At5g28040 Probable transcription factor At5g28040 in Arabidopsis thaliana

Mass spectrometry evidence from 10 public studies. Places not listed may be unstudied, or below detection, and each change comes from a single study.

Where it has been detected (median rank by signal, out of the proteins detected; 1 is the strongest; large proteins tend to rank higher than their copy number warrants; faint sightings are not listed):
  leaf; no. 2100 of 4300 (1 study)
  whole plant; no. 4000 of 10000 (1 study)
  seedling; no. 3600 of 6100 (1 study)
  seed; no. 4500 of 7800 (1 study)

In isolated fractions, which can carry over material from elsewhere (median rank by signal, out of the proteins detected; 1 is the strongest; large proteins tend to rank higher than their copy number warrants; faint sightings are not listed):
  leaf nuclei, nuclear extract; no. 450 of 1600 (1 study)
  inflorescence, nuclei-enriched extract; no. 790 of 3200 (1 study)

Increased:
  nitrogen starvation vs control with nitrogen, in atg7 knockout — Arabidopsis thaliana plants — 1.9-fold (n=4)

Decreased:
  Cvi-0 vs Col-0, imbibed seeds, monosomal fraction — seeds of Arabidopsis thaliana accession Cvi-0 vs seeds of Arabidopsis thaliana accession Col-0 — 3.4-fold (n=3)

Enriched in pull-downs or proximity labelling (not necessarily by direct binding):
  ACINUS-VENUS-TurboID pull-down vs YFP-TurboID control pull-down — anti-GFP pull-downs from nucleus-enriched extracts of 10-day-old Arabidopsis thaliana seedlings — quantified only in ACINUS bait (n=3)

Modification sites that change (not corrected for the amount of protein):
  S11 phosphorylation (F4K5T4): phosphate vs phosphate-starved — Arabidopsis thaliana suspension cell cultures — 5.2-fold lower (n=4)
  S11 phosphorylation (F4K5T4): phosphate vs phosphite — Arabidopsis thaliana suspension cell cultures — 3.3-fold lower (n=3)
  S14 phosphorylation (F4K5T4): phosphate vs phosphate-starved — Arabidopsis thaliana suspension cell cultures — 3.6-fold lower (n=4)
  S14 phosphorylation (F4K5T4): phosphite vs phosphate-starved — Arabidopsis thaliana suspension cell cultures — 3.6-fold lower (n=3)